== Large ribosomal subunit protein uL30m (MRPL33), Saccharomyces cerevisiae ==

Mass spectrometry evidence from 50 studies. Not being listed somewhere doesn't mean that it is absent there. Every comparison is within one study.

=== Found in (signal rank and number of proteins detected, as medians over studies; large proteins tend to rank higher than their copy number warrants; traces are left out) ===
* cultured cells  rank 1700 of 3600 (41 studies, middle half 1300 to 2200)

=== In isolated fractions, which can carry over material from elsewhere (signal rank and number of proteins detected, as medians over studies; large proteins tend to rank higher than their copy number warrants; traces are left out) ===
* cultured cells, mitochondria  rank 240 of 2800 (3 studies, 170 to 260)
* cultured cells, 3,000 g pellet  rank 730 of 3900 (1 study)
* cultured cells, 1,000 g pellet  rank 890 of 3900 (1 study)

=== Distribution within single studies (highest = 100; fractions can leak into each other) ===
* fractions of cultured cells: 3,000 g pellet 100, 1,000 g pellet 78, 6,000 g pellet 23

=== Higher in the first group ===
* ethanol vs glucose as carbon source, wild type — Saccharomyces cerevisiae cells — 2x (n=4)
* oleate vs glucose as carbon source — whole cells of Saccharomyces cerevisiae strain BY4741 — 1.5x (n=4)
* prior heat shock vs no heat shock, 1 h glucose starvation — haploid Saccharomyces cerevisiae cells grown in SCD medium — 1.6x (n=4)

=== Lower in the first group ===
* nitrogen limitation (C/N 30) vs carbon limitation — Saccharomyces cerevisiae chemostat cultures at dilution rate 0.2 per hour — 1.4x (n=2)
* nitrogen limitation (C/N 50) vs carbon limitation — Saccharomyces cerevisiae chemostat cultures at dilution rate 0.2 per hour — 1.9x (n=2)
* 10 h vs 0 h in sporulation medium — diploid SK1 budding yeast cells — 1.7x (n=3)
* 8 mM DTT (2 h) vs untreated — whole-cell homogenate of Saccharomyces cerevisiae (strain SSY122) cells grown in SCD medium — 1.9x (n=3)

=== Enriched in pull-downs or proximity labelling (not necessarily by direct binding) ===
* HA-PUB1 WT pull-down vs background control pull-down — anti-HA pull-downs from Saccharomyces cerevisiae cell lysates — 29x (n=5)
* HA-PUB1 mutant N pull-down vs background control pull-down — anti-HA pull-downs from Saccharomyces cerevisiae cell lysates — 8.9x (n=5)
* Prp43-TAP pull-down vs untagged control pull-down — TAP pull-downs from Saccharomyces cerevisiae BY4741 cells grown in YPD — quantified only in Prp43-TAP (n=4)
* FLAG-tagged Jlp2 pull-down vs HA-tagged Jlp2 control — anti-FLAG pull-downs from Saccharomyces cerevisiae cells — 6.8x (n=4)
* Mic60-PA pull-down vs untagged wild-type control — Protein A affinity purifications from Saccharomyces cerevisiae mitochondria — 2.7x (n=4)

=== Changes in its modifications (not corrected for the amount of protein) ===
* S74 phosphorylation (P20084): nitrogen starvation vs exponential growth, wild type — Saccharomyces cerevisiae wild-type cells grown in synthetic dextrose complete medium — 6.1x lower (n=6)